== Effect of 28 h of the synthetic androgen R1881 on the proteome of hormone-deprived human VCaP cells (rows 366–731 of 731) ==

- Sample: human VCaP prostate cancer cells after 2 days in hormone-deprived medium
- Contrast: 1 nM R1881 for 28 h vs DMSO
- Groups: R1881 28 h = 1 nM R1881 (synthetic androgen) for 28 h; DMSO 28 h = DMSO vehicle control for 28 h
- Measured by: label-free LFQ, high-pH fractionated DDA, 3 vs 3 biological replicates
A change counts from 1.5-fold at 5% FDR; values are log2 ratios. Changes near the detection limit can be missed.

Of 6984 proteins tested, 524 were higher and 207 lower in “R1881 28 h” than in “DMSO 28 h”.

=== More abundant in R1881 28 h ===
ADCY6 (Adenylate cyclase type 6): +1.0, 3/3 agree; DHRS3 (Short-chain dehydrogenase/reductase 3): +1.0, 3/3 agree; CANT1 (Soluble calcium-activated nucleotidase 1): +1.0, 3/3 agree; ERBIN (Erbin): +1.0, 3/3 agree; CYBC1 (Cytochrome b-245 chaperone 1): +1.0, 3/3 agree; GREB1 (Protein GREB1): +1.0, 3/3 agree; LNX1 (E3 ubiquitin-protein ligase LNX): +1.0, 3/3 agree; UBE2J1 (Ubiquitin-conjugating enzyme E2 J1): +1.0, 3/3 agree; TMF1 (TATA element modulatory factor): +1.0, 3/3 agree; CPEB4 (Cytoplasmic polyadenylation element-binding protein 4): +0.9, 3/3 agree.
NKX3-1 (Homeobox protein Nkx-3.1): +0.9, 3/3 agree; SLC33A1 (Acetyl-coenzyme A transporter 1): +0.9, 3/3 agree; ABAT (4-aminobutyrate aminotransferase, mitochondrial): +0.9, 3/3 agree; PXN (Paxillin): +0.9, 3/3 agree; FAM177A1 (Protein FAM177A1): +0.9, 3/3 agree; WWC1 (Protein KIBRA): +0.9, 3/3 agree; FBXW5 (F-box/WD repeat-containing protein 5): +0.9, 3/3 agree; CPE (Carboxypeptidase E): +0.9, 3/3 agree; NSDHL (Sterol-4-alpha-carboxylate 3-dehydrogenase, decarboxylating): +0.9, 3/3 agree; PMM1 (Phosphomannomutase 1): +0.9, 3/3 agree.
CCDC186 (Coiled-coil domain-containing protein 186): +0.9, 3/3 agree; RNF25 (E3 ubiquitin-protein ligase RNF25): +0.9, 3/3 agree; EPHB3 (Ephrin type-B receptor 3): +0.9, 3/3 agree; TMEM79 (Transmembrane protein 79): +0.9, 3/3 agree; CHKA (Choline kinase alpha): +0.9, 3/3 agree; AGFG2 (Arf-GAP domain and FG repeat-containing protein 2): +0.9, 3/3 agree; SLC1A5 (Neutral amino acid transporter B(0)): +0.9, 3/3 agree; ALG2 (Alpha-1,3/1,6-mannosyltransferase ALG2): +0.9, 3/3 agree; PHF1 (PHD finger protein 1): +0.9, 3/3 agree; CYP51A1 (Lanosterol 14-alpha demethylase): +0.9, 3/3 agree.
CLSTN1 (Calsyntenin-1): +0.9, 3/3 agree; TUBA1A/TUBA3C/TUBA3D (Tubulin alpha-1A chain): +0.9, 3/3 agree; BSDC1 (BSD domain-containing protein 1): +0.9, 3/3 agree; STAT3 (Signal transducer and activator of transcription 3): +0.9, 3/3 agree; TMEM167A (Protein kish-A): +0.9, 3/3 agree; SMS (Spermine synthase): +0.9, 3/3 agree; RABAC1 (Prenylated Rab acceptor protein 1): +0.9, 3/3 agree; WWC3 (Protein WWC3): +0.9, 3/3 agree; TXNDC9 (Thioredoxin domain-containing protein 9): +0.9, 3/3 agree; DSC2 (Desmocollin-2): +0.9, 3/3 agree.
ENSP00000286091.4: +0.9, 3/3 agree; WFS1 (Wolframin): +0.9, 3/3 agree; PPP2R5B (Serine/threonine-protein phosphatase 2A 56 kDa regulatory subunit beta isoform): +0.9, 3/3 agree; CHSY1 (Chondroitin sulfate synthase 1): +0.9, 3/3 agree; TPRG1L (Tumor protein p63-regulated gene 1-like protein): +0.9, 3/3 agree; TMC6 (Transmembrane channel-like protein 6): +0.9, 3/3 agree; EVPL (Envoplakin): +0.9, 3/3 agree; GOLGA5 (Golgin subfamily A member 5): +0.9, 3/3 agree; ACLY (ATP-citrate synthase): +0.9, 3/3 agree; PDIA3 (Protein disulfide-isomerase A3): +0.9, 3/3 agree.
TACC1 (Transforming acidic coiled-coil-containing protein 1): +0.9, 3/3 agree; CLPTM1 (Putative lipid scramblase CLPTM1): +0.9, 3/3 agree; LARP4 (La-related protein 4): +0.9, 3/3 agree; RHBDF1 (Inactive rhomboid protein 1): +0.9, 3/3 agree; LRCH4 (Leucine-rich repeat and calponin homology domain-containing protein 4): +0.9, 3/3 agree; BAIAP2 (BAR/IMD domain-containing adapter protein 2): +0.9, 3/3 agree; ZBTB33 (Transcriptional regulator Kaiso): +0.9, 2/2 agree; PFKFB4 (6-phosphofructo-2-kinase/fructose-2,6-bisphosphatase 4): +0.9, 3/3 agree; MFSD5 (Molybdate-anion transporter): +0.9, 3/3 agree; MALT1 (Mucosa-associated lymphoid tissue lymphoma translocation protein 1): +0.9, 3/3 agree.
DNAJB12 (DnaJ homolog subfamily B member 12): +0.9, 3/3 agree; LMO7 (LIM domain only protein 7): +0.9, 3/3 agree; CORO2A (Coronin-2A): +0.9, 3/3 agree; MIGA2 (Mitoguardin 2): +0.9, 3/3 agree; GCC2 (GRIP and coiled-coil domain-containing protein 2): +0.9, 3/3 agree; CD63 (CD63 antigen): +0.9, 3/3 agree; TMSB10 (Thymosin beta-10): +0.9, 3/3 agree; SLC26A11 (Sodium-independent sulfate anion transporter): +0.9, 3/3 agree; GOSR2 (Golgi SNAP receptor complex member 2): +0.9, 3/3 agree; CHP1 (Calcineurin B homologous protein 1): +0.9, 3/3 agree.
BNIP3 (BCL2/adenovirus E1B 19 kDa protein-interacting protein 3): +0.9, 3/3 agree; NEU1 (Sialidase-1): +0.9, 3/3 agree; TUBA1C (Tubulin alpha-1C chain): +0.9, 3/3 agree; CPT1A (Carnitine O-palmitoyltransferase 1, liver isoform): +0.9, 3/3 agree; PDXDC1 (Pyridoxal-dependent decarboxylase domain-containing protein 1): +0.9, 3/3 agree; ARHGEF37 (Rho guanine nucleotide exchange factor 37): +0.9, 3/3 agree; NT5DC1 (5'-nucleotidase domain-containing protein 1): +0.9, 3/3 agree; RAB11FIP1 (Rab11 family-interacting protein 1): +0.9, 3/3 agree; AFTPH (Aftiphilin): +0.9, 3/3 agree; GRK2 (Beta-adrenergic receptor kinase 1): +0.9, 3/3 agree.
ZNF217 (Zinc finger protein 217): +0.9, 3/3 agree; RRAS (Ras-related protein R-Ras): +0.8, 3/3 agree; TSPYL1 (Testis-specific Y-encoded-like protein 1): +0.8, 3/3 agree; PHLDB3 (Pleckstrin homology-like domain family B member 3): +0.8, 3/3 agree; OSBPL2 (Oxysterol-binding protein-related protein 2): +0.8, 3/3 agree; ITPR3 (Inositol 1,4,5-trisphosphate-gated calcium channel ITPR3): +0.8, 3/3 agree; RETREG1 (Reticulophagy regulator 1): +0.8, 3/3 agree; P4HB (Protein disulfide-isomerase): +0.8, 3/3 agree; ADSS1 (Adenylosuccinate synthetase isozyme 1): +0.8, 2/2 agree; WBP2 (WW domain-binding protein 2): +0.8, 3/3 agree.
KIDINS220 (Kinase D-interacting substrate of 220 kDa): +0.8, 3/3 agree; AMACR (Alpha-methylacyl-CoA racemase): +0.8, 3/3 agree; FNDC3B (Fibronectin type III domain-containing protein 3B): +0.8, 3/3 agree; SMAP1 (Stromal membrane-associated protein 1): +0.8, 3/3 agree; PIP4P1 (Type 1 phosphatidylinositol 4,5-bisphosphate 4-phosphatase): +0.8, 2/2 agree; SLC44A4 (Choline transporter-like protein 4): +0.8, 3/3 agree; MVD (Diphosphomevalonate decarboxylase): +0.8, 3/3 agree; TOB1 (Protein Tob1): +0.8, 3/3 agree; CDYL2 (Chromodomain Y-like protein 2): +0.8, 3/3 agree; TM9SF2 (Transmembrane 9 superfamily member 2): +0.8, 3/3 agree.
UBE2A (Ubiquitin-conjugating enzyme E2 A): +0.8, 3/3 agree; S100A10 (Protein S100-A10): +0.8, 3/3 agree; TMEM115 (Transmembrane protein 115): +0.8, 3/3 agree; DERL1 (Derlin-1): +0.8, 3/3 agree; SIL1 (Nucleotide exchange factor SIL1): +0.8, 3/3 agree; EPS8L2 (Epidermal growth factor receptor kinase substrate 8-like protein 2): +0.8, 3/3 agree; SMPD2 (Sphingomyelin phosphodiesterase 2): +0.8, 3/3 agree; PIP4K2C (Phosphatidylinositol 5-phosphate 4-kinase type-2 gamma): +0.8, 3/3 agree; TMED9 (Transmembrane emp24 domain-containing protein 9): +0.8, 3/3 agree; GBF1 (Golgi-specific brefeldin A-resistance guanine nucleotide exchange factor 1): +0.8, 3/3 agree.
BCAR1 (Breast cancer anti-estrogen resistance protein 1): +0.8, 3/3 agree; PPIB (Peptidyl-prolyl cis-trans isomerase B): +0.8, 3/3 agree; CNDP2 (Cytosolic non-specific dipeptidase): +0.8, 3/3 agree; DNAJC1 (DnaJ homolog subfamily C member 1): +0.8, 3/3 agree; PNKD (Probable thioesterase PNKD): +0.8, 3/3 agree; SAR1A (Small COPII coat GTPase SAR1A): +0.8, 3/3 agree; NUCB1 (Nucleobindin-1): +0.8, 3/3 agree; TRPT1 (tRNA 2'-phosphotransferase 1): +0.8, 3/3 agree; SGPP1 (Sphingosine-1-phosphate phosphatase 1): +0.8, 3/3 agree; GPAT4 (Glycerol-3-phosphate acyltransferase 4): +0.8, 3/3 agree.
G3BP2 (Ras GTPase-activating protein-binding protein 2): +0.8, 3/3 agree; SLC12A2 (Solute carrier family 12 member 2): +0.8, 3/3 agree; ZFAND6 (AN1-type zinc finger protein 6): +0.8, 3/3 agree; SLC26A6 (Solute carrier family 26 member 6): +0.8, 3/3 agree; RUNDC1 (RUN domain-containing protein 1): +0.8, 3/3 agree; SSR4 (Translocon-associated protein subunit delta): +0.8, 3/3 agree; VMP1 (Vacuole membrane protein 1): +0.8, 3/3 agree; GLRX2 (Glutaredoxin-2, mitochondrial): +0.8, 3/3 agree; SPINT2 (Kunitz-type protease inhibitor 2): +0.8, 3/3 agree; CERS4 (Ceramide synthase 4): +0.8, 3/3 agree.
FHIP2B (FHF complex subunit HOOK-interacting protein 2B): +0.8, 3/3 agree; EIF2AK3 (Eukaryotic translation initiation factor 2-alpha kinase 3): +0.8, 2/2 agree; PEA15 (Astrocytic phosphoprotein PEA-15): +0.8, 3/3 agree; PRKCZ (Protein kinase C zeta type): +0.8, 3/3 agree; ZFPL1 (Zinc finger protein-like 1): +0.8, 3/3 agree; ERO1B (ERO1-like protein beta): +0.8, 3/3 agree; ZSWIM8 (Zinc finger SWIM domain-containing protein 8): +0.8, 3/3 agree; PIKFYVE (1-phosphatidylinositol 3-phosphate 5-kinase): +0.8, 3/3 agree; HMG20B (SWI/SNF-related matrix-associated actin-dependent regulator of chromatin subfamily E member 1-related): +0.8, 3/3 agree; LONP2 (Lon protease homolog 2, peroxisomal): +0.8, 3/3 agree.
ARFGAP3 (ADP-ribosylation factor GTPase-activating protein 3): +0.8, 3/3 agree; SCYL1 (N-terminal kinase-like protein): +0.8, 3/3 agree; TEX2 (Testis-expressed protein 2): +0.8, 3/3 agree; PPFIA3 (Liprin-alpha-3): +0.8, 3/3 agree; RAP1A (Ras-related protein Rap-1A): +0.8, 3/3 agree; PALMD (Palmdelphin): +0.7, 3/3 agree; LRCH1 (Leucine-rich repeat and calponin homology domain-containing protein 1): +0.7, 3/3 agree; MCRIP2 (MAPK regulated corepressor interacting protein 2): +0.7, 3/3 agree; HDLBP (Vigilin): +0.7, 3/3 agree; RAB13 (Ras-related protein Rab-13): +0.7, 3/3 agree.
GRAMD2B (GRAM domain-containing protein 2B): +0.7, 3/3 agree; SDK2 (Protein sidekick-2): +0.7, 3/3 agree; KCT2 (Keratinocyte-associated transmembrane protein 2): +0.7, 3/3 agree; MYDGF (Myeloid-derived growth factor): +0.7, 3/3 agree; AAGAB (Alpha- and gamma-adaptin-binding protein p34): +0.7, 3/3 agree; APPBP2 (Amyloid protein-binding protein 2): +0.7, 3/3 agree; PLPP6 (Polyisoprenoid diphosphate/phosphate phosphohydrolase PLPP6): +0.7, 3/3 agree; ARSA (Arylsulfatase A): +0.7, 3/3 agree; IDE (Insulin-degrading enzyme): +0.7, 3/3 agree; EMC4 (ER membrane protein complex subunit 4): +0.7, 2/2 agree.
RAB11B (Ras-related protein Rab-11B): +0.7, 3/3 agree; TFEB (Transcription factor EB): +0.7, 3/3 agree; AHCYL2 (Adenosylhomocysteinase 3): +0.7, 3/3 agree; GSE1 (Genetic suppressor element 1): +0.7, 3/3 agree; LRRC59 (Leucine-rich repeat-containing protein 59): +0.7, 3/3 agree; STK10 (Serine/threonine-protein kinase 10): +0.7, 3/3 agree; TJP2 (Tight junction protein 2): +0.7, 3/3 agree; FAM3B (Protein FAM3B): +0.7, 3/3 agree; SPINT1 (Kunitz-type protease inhibitor 1): +0.7, 3/3 agree; MAN2A1 (Alpha-mannosidase 2): +0.7, 3/3 agree.
ADAM9 (Disintegrin and metalloproteinase domain-containing protein 9): +0.7, 3/3 agree; ENSP00000446292.1: +0.7, 3/3 agree; CNN2 (Calponin-2): +0.7, 3/3 agree; LUC7L (Putative RNA-binding protein Luc7-like 1): +0.7, 3/3 agree; PTPN9 (Tyrosine-protein phosphatase non-receptor type 9): +0.7, 3/3 agree; SNAP23 (Synaptosomal-associated protein 23): +0.7, 3/3 agree; KLC2 (Kinesin light chain 2): +0.7, 3/3 agree; ZBTB16 (Zinc finger and BTB domain-containing protein 16): +0.7, 3/3 agree; SEC14L1 (SEC14-like protein 1): +0.7, 3/3 agree; ACTR10 (Actin-related protein 10): +0.7, 3/3 agree.
GOLGA2 (Golgin subfamily A member 2): +0.7, 3/3 agree; GSK3B (Glycogen synthase kinase-3 beta): +0.7, 3/3 agree; ELL (RNA polymerase II elongation factor ELL): +0.7, 3/3 agree; GOLGB1 (Golgin subfamily B member 1): +0.7, 3/3 agree; CYP2U1 (Cytochrome P450 2U1): +0.7, 3/3 agree; RBM47 (RNA-binding protein 47): +0.7, 3/3 agree; CHPF2 (Chondroitin sulfate glucuronyltransferase): +0.7, 3/3 agree; ANKRD52 (Serine/threonine-protein phosphatase 6 regulatory ankyrin repeat subunit C): +0.7, 3/3 agree; SLC25A29 (Mitochondrial basic amino acids transporter): +0.7, 3/3 agree; HSPA13 (Heat shock 70 kDa protein 13): +0.7, 3/3 agree.
GMPPB (Mannose-1-phosphate guanylyltransferase catalytic subunit beta): +0.7, 3/3 agree; DAG1 (Dystroglycan 1): +0.7, 3/3 agree; IKBKG (NF-kappa-B essential modulator): +0.7, 3/3 agree; MTMR9 (Myotubularin-related protein 9): +0.7, 3/3 agree; USP33 (Ubiquitin carboxyl-terminal hydrolase 33): +0.7, 3/3 agree; LTN1 (E3 ubiquitin-protein ligase listerin): +0.7, 3/3 agree; SAPCD2 (Suppressor APC domain-containing protein 2): +0.7, 3/3 agree; DEGS1 (Sphingolipid delta(4)-desaturase DES1): +0.7, 3/3 agree; RAB4A (Ras-related protein Rab-4A): +0.7, 3/3 agree; SETD3 (Actin-histidine N-methyltransferase): +0.7, 3/3 agree.
CYB561 (Transmembrane ascorbate-dependent reductase CYB561): +0.7, 3/3 agree; ENSP00000453007.1: +0.7, 3/3 agree; TNKS1BP1 (182 kDa tankyrase-1-binding protein): +0.7, 3/3 agree; B3GAT3 (Galactosylgalactosylxylosylprotein 3-beta-glucuronosyltransferase 3): +0.7, 3/3 agree; COPG1 (Coatomer subunit gamma-1): +0.7, 3/3 agree; OS9 (Protein OS-9): +0.7, 3/3 agree; SYVN1 (E3 ubiquitin-protein ligase synoviolin): +0.7, 3/3 agree; PALS1 (Protein PALS1): +0.7, 3/3 agree; RABGAP1 (Rab GTPase-activating protein 1): +0.7, 3/3 agree; SYNRG (Synergin gamma): +0.7, 3/3 agree.
UFD1 (Ubiquitin recognition factor in ER-associated degradation protein 1): +0.7, 3/3 agree; ANO10 (Anoctamin-10): +0.7, 3/3 agree; FITM2 (Acyl-coenzyme A diphosphatase FITM2): +0.7, 3/3 agree; EIF1 (Eukaryotic translation initiation factor 1): +0.7, 3/3 agree; ZDHHC21 (Palmitoyltransferase ZDHHC21): +0.7, 3/3 agree; ATP2B4 (Plasma membrane calcium-transporting ATPase 4): +0.7, 3/3 agree; SCYL2 (SCY1-like protein 2): +0.7, 3/3 agree; MAPRE3 (Microtubule-associated protein RP/EB family member 3): +0.7, 3/3 agree; HSPA5 (Endoplasmic reticulum chaperone BiP): +0.7, 3/3 agree; SEC16A (Protein transport protein Sec16A): +0.7, 3/3 agree.
CBLL1 (E3 ubiquitin-protein ligase Hakai): +0.7, 3/3 agree; DISP2 (Protein dispatched homolog 2): +0.7, 3/3 agree; STK39 (STE20/SPS1-related proline-alanine-rich protein kinase): +0.7, 3/3 agree; WDR41 (WD repeat-containing protein 41): +0.7, 3/3 agree; COBL (Protein cordon-bleu): +0.7, 3/3 agree; SELENOS (Selenoprotein S): +0.7, 3/3 agree; GOLGA4 (Golgin subfamily A member 4): +0.7, 3/3 agree; SLC1A4 (Neutral amino acid transporter A): +0.7, 3/3 agree; DNAJB11 (DnaJ homolog subfamily B member 11): +0.7, 3/3 agree; WDR37 (WD repeat-containing protein 37): +0.7, 3/3 agree.
GALNT1 (Polypeptide N-acetylgalactosaminyltransferase 1): +0.7, 3/3 agree; TMEM33 (Transmembrane protein 33): +0.7, 3/3 agree; SHROOM1 (Protein Shroom1): +0.6, 3/3 agree; ZFAND5 (AN1-type zinc finger protein 5): +0.6, 3/3 agree; ELOVL1 (Very long chain fatty acid elongase 1): +0.6, 3/3 agree; DCAF5 (DDB1- and CUL4-associated factor 5): +0.6, 3/3 agree; SH3BGRL3 (SH3 domain-binding glutamic acid-rich-like protein 3): +0.6, 3/3 agree; HGD (Homogentisate 1,2-dioxygenase): +0.6, 3/3 agree; SOAT1 (Sterol O-acyltransferase 1): +0.6, 3/3 agree; STEAP2 (Metalloreductase STEAP2): +0.6, 3/3 agree.
RB1CC1 (RB1-inducible coiled-coil protein 1): +0.6, 3/3 agree; ERG28 (Ergosterol biosynthetic protein 28 homolog): +0.6, 3/3 agree; MGAT2 (Alpha-1,6-mannosyl-glycoprotein 2-beta-N-acetylglucosaminyltransferase): +0.6, 3/3 agree; UBE2R2 (Ubiquitin-conjugating enzyme E2 R2): +0.6, 3/3 agree; PACS1 (Phosphofurin acidic cluster sorting protein 1): +0.6, 3/3 agree; DNAJB4 (DnaJ homolog subfamily B member 4): +0.6, 3/3 agree; CBL (E3 ubiquitin-protein ligase CBL): +0.6, 3/3 agree; RFNG (Beta-1,3-N-acetylglucosaminyltransferase radical fringe): +0.6, 3/3 agree; SPATS2 (Spermatogenesis-associated serine-rich protein 2): +0.6, 3/3 agree; OSBPL10 (Oxysterol-binding protein-related protein 10): +0.6, 3/3 agree.
MARCHF6 (E3 ubiquitin-protein ligase MARCHF6): +0.6, 3/3 agree; KRT8 (Keratin, type II cytoskeletal 8): +0.6, 3/3 agree; KIF1C (Kinesin-like protein KIF1C): +0.6, 3/3 agree; MIER3 (Mesoderm induction early response protein 3): +0.6, 3/3 agree; SLC35E1 (Solute carrier family 35 member E1): +0.6, 3/3 agree; ASAP3 (Arf-GAP with SH3 domain, ANK repeat and PH domain-containing protein 3): +0.6, 3/3 agree; ASMTL (Probable bifunctional dTTP/UTP pyrophosphatase/methyltransferase protein): +0.6, 3/3 agree; DCXR (L-xylulose reductase): +0.6, 3/3 agree; PIAS1 (E3 SUMO-protein ligase PIAS1): +0.6, 3/3 agree; PRKACA (cAMP-dependent protein kinase catalytic subunit alpha): +0.6, 3/3 agree.
MAGED2 (Melanoma-associated antigen D2): +0.6, 3/3 agree; ARFIP2 (Arfaptin-2): +0.6, 3/3 agree; DERL2 (Derlin-2): +0.6, 3/3 agree; CNN3 (Calponin-3): +0.6, 3/3 agree; RAB43 (Ras-related protein Rab-43): +0.6, 3/3 agree; PXMP4 (Peroxisomal membrane protein 4): +0.6, 3/3 agree; ASRGL1 (Isoaspartyl peptidase/L-asparaginase): +0.6, 3/3 agree; NAPA (Alpha-soluble NSF attachment protein): +0.6, 3/3 agree; ERCC4 (DNA repair endonuclease XPF): +0.6, 3/3 agree; MID1IP1 (Mid1-interacting protein 1): +0.6, 3/3 agree.
LAMC1 (Laminin subunit gamma-1): +0.6, 3/3 agree; GNPTG (N-acetylglucosamine-1-phosphotransferase subunit gamma): +0.6, 3/3 agree; VASN (Vasorin): +0.6, 3/3 agree; SLC27A1 (Long-chain fatty acid transport protein 1): +0.6, 3/3 agree; MLPH (Melanophilin): +0.6, 3/3 agree; RHOBTB3 (Rho-related BTB domain-containing protein 3): +0.6, 3/3 agree; CAMSAP3 (Calmodulin-regulated spectrin-associated protein 3): +0.6, 3/3 agree; NPDC1 (Neural proliferation differentiation and control protein 1): +0.6, 3/3 agree; KRT18 (Keratin, type I cytoskeletal 18): +0.6, 3/3 agree; SLC35F2 (Solute carrier family 35 member F2): +0.6, 3/3 agree.
PRKCI (Protein kinase C iota type): +0.6, 3/3 agree; SYAP1 (Synapse-associated protein 1): +0.6, 3/3 agree; PDCD2 (Programmed cell death protein 2): +0.6, 3/3 agree; TDRD7 (Tudor domain-containing protein 7): +0.6, 3/3 agree; CRELD1 (Protein disulfide isomerase CRELD1): +0.6, 3/3 agree; AUP1 (Lipid droplet-regulating VLDL assembly factor AUP1): +0.6, 3/3 agree; PPP6R2 (Serine/threonine-protein phosphatase 6 regulatory subunit 2): +0.6, 3/3 agree; GALNT2 (Polypeptide N-acetylgalactosaminyltransferase 2): +0.6, 3/3 agree; GLB1L2 (Beta-galactosidase-1-like protein 2): +0.6, 3/3 agree; ATG16L1 (Autophagy-related protein 16-1): +0.6, 3/3 agree.
OGFOD3 (2-oxoglutarate and iron-dependent oxygenase domain-containing protein 3): +0.6, 3/3 agree; MTMR6 (Phosphatidylinositol-3,5-bisphosphate 3-phosphatase MTMR6): +0.6, 3/3 agree; BAIAP2L1 (BAR/IMD domain-containing adapter protein 2-like 1): +0.6, 3/3 agree; NRDC (Nardilysin): +0.6, 3/3 agree; LRRC8A (Volume-regulated anion channel subunit LRRC8A): +0.6, 3/3 agree; CASTOR2 (Cytosolic arginine sensor for mTORC1 subunit 2): +0.6, 3/3 agree; MPG (DNA-3-methyladenine glycosylase): +0.6, 3/3 agree; NEDD4 (E3 ubiquitin-protein ligase NEDD4): +0.6, 3/3 agree; RAB1B (Ras-related protein Rab-1B): +0.6, 3/3 agree; LMAN2 (Vesicular integral-membrane protein VIP36): +0.6, 3/3 agree.
RDX (Radixin): +0.6, 3/3 agree; DNAJA4 (DnaJ homolog subfamily A member 4): +0.6, 3/3 agree; TOM1L2 (TOM1-like protein 2): +0.6, 3/3 agree; CD82 (CD82 antigen): +0.6, 3/3 agree; TRIP10 (Cdc42-interacting protein 4): +0.6, 2/2 agree; PRKCA (Protein kinase C alpha type): +0.6, 3/3 agree; PPP1R11 (E3 ubiquitin-protein ligase PPP1R11): +0.6, 3/3 agree; ETV6 (Transcription factor ETV6): +0.6, 3/3 agree; FKBP2 (Peptidyl-prolyl cis-trans isomerase FKBP2): +0.6, 3/3 agree; RAB3D (Ras-related protein Rab-3D): +0.6, 3/3 agree.
CCDC9B (Coiled-coil domain-containing protein 9B): +0.6, 3/3 agree; EDEM3 (ER degradation-enhancing alpha-mannosidase-like protein 3): +0.6, 3/3 agree; POMK (Protein O-mannose kinase): +0.6, 3/3 agree; CNKSR1 (Connector enhancer of kinase suppressor of ras 1): +0.6, 3/3 agree; EEF2K (Eukaryotic elongation factor 2 kinase): +0.6, 3/3 agree; CERT1 (Ceramide transfer protein): +0.6, 3/3 agree; HSPH1 (Heat shock protein 105 kDa): +0.6, 3/3 agree; MPC2 (Mitochondrial pyruvate carrier 2): +0.6, 3/3 agree; IDH1 (Isocitrate dehydrogenase [NADP] cytoplasmic): +0.6, 3/3 agree; SMG5 (Nonsense-mediated mRNA decay factor SMG5): +0.6, 3/3 agree.
TRPC4AP (Short transient receptor potential channel 4-associated protein): +0.6, 3/3 agree; TM9SF3 (Transmembrane 9 superfamily member 3): +0.6, 3/3 agree; ATP6AP2 (Renin receptor): +0.6, 3/3 agree; ERGIC2 (Endoplasmic reticulum-Golgi intermediate compartment protein 2): +0.6, 3/3 agree; CALCOCO2 (Calcium-binding and coiled-coil domain-containing protein 2): +0.6, 3/3 agree; YIPF3 (Protein YIPF3): +0.6, 3/3 agree; NFATC2IP (NFATC2-interacting protein): +0.6, 3/3 agree; NUFIP2 (FMR1-interacting protein NUFIP2): +0.6, 3/3 agree; URGCP (Up-regulator of cell proliferation): +0.6, 3/3 agree; TRPM4 (Transient receptor potential cation channel subfamily M member 4): +0.6, 3/3 agree.
GOSR1 (Golgi SNAP receptor complex member 1): +0.6, 3/3 agree; COPE (Coatomer subunit epsilon): +0.6, 3/3 agree; DNAJC16 (DnaJ homolog subfamily C member 16): +0.6, 3/3 agree; ACTR1A (Alpha-centractin): +0.6, 3/3 agree; SND1 (Staphylococcal nuclease domain-containing protein 1): +0.6, 3/3 agree; MAP3K11 (Mitogen-activated protein kinase kinase kinase 11): +0.6, 3/3 agree.

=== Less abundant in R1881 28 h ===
FAM234A (Protein FAM234A): -0.6, 3/3 agree; DDB2 (DNA damage-binding protein 2): -0.6, 3/3 agree; DDX51 (ATP-dependent RNA helicase DDX51): -0.6, 3/3 agree; DHX33 (ATP-dependent RNA helicase DHX33): -0.6, 3/3 agree; MEX3A (RNA-binding protein MEX3A): -0.6, 3/3 agree; CABLES1 (CDK5 and ABL1 enzyme substrate 1): -0.6, 3/3 agree; NUDT6 (Nucleoside diphosphate-linked moiety X motif 6): -0.6, 3/3 agree; SORL1 (Sortilin-related receptor): -0.6, 3/3 agree; SENP6 (Sentrin-specific protease 6): -0.6, 3/3 agree; KIF3C (Kinesin-like protein KIF3C): -0.6, 3/3 agree; MRPS6 (Small ribosomal subunit protein bS6m): -0.6, 3/3 agree; LRRC9 (Leucine-rich repeat-containing protein 9): -0.6, 3/3 agree; PBK (Lymphokine-activated killer T-cell-originated protein kinase): -0.6, 3/3 agree; PEX5 (Peroxisomal targeting signal 1 receptor): -0.6, 3/3 agree; PUM3 (Pumilio homolog 3): -0.6, 3/3 agree; PMS2 (Mismatch repair endonuclease PMS2): -0.6, 3/3 agree; TACC3 (Transforming acidic coiled-coil-containing protein 3): -0.6, 3/3 agree; ATP8A1 (Phospholipid-transporting ATPase IA): -0.6, 3/3 agree; KNOP1 (Lysine-rich nucleolar protein 1): -0.6, 3/3 agree; ADD3 (Gamma-adducin): -0.6, 3/3 agree; FBLN1 (Fibulin-1): -0.6, 3/3 agree; TSEN2 (tRNA-splicing endonuclease subunit Sen2): -0.6, 3/3 agree; PRSS23 (Serine protease 23): -0.6, 3/3 agree; FXN (Frataxin, mitochondrial): -0.6, 3/3 agree; ZMYM1 (Zinc finger MYM-type protein 1): -0.6, 3/3 agree; THUMPD2 (U6 snRNA (guanine-N(2))-methyltransferase THUMPD2): -0.6, 3/3 agree; WDR12 (Ribosome biogenesis protein WDR12): -0.6, 3/3 agree; GRK6 (G protein-coupled receptor kinase 6): -0.6, 3/3 agree; DHFR (Dihydrofolate reductase): -0.6, 3/3 agree; FTL (Ferritin light chain): -0.6, 3/3 agree.